## Drosophila melanogaster stck LIM domain-containing protein

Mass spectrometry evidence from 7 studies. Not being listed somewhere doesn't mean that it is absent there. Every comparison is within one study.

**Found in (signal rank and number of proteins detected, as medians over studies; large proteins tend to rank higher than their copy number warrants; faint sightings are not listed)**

female reproductive tract; no. 710 of 1700 (1 study)
head; no. 2000 of 5300 (3 studies, 1700 to 2300)
larva; no. 2500 of 5100 (2 studies, 2300 to 2700)

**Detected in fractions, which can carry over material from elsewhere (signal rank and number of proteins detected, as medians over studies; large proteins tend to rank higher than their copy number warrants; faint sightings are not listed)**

S2 cells, lipid droplets; no. 990 of 4100 (1 study)